TG 20:1_22:5_22:6

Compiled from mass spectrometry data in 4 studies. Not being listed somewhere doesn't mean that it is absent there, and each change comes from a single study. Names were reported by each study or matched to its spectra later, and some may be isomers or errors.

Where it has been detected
- retina (Mus musculus)	1 study
- liver (Mus musculus)	1 study
- liver tumor (Mus musculus)	1 study

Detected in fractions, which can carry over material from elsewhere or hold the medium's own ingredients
- heart, mitochondria (Mus musculus)	1 study

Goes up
- pansteatitis vs healthy, in males, in adipose tissue of wild-caught male Mozambique tilapia from Loskop Dam: 1.8× (n=9)